# Ammonium transporter 1 (amt1), Schizosaccharomyces pombe [Q9C0V1]

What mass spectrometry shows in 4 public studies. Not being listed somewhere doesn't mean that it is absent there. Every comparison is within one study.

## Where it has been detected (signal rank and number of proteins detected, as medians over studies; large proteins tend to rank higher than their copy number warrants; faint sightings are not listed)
• cultured cells  rank 1000 of 2300 (1 study)

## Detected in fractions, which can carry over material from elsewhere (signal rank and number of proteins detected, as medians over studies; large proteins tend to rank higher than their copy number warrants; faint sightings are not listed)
• cultured cells, culture medium  rank 680 of 2800 (1 study)

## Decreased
• fission yeast p41-nmt1:slp1 cells grown in EMM; thiamine (6 h, slp1 repression) vs 0 h: 1.9× (n=4)
• Schizosaccharomyces pombe whole-cell lysates; phosphate-free medium for 24 h vs before starvation: 3.3×
• culture medium of Schizosaccharomyces pombe cells grown in defined synthetic medium for 12 h; phosphate starvation for 12 h vs phosphate-replete medium: 2.3× (n=3)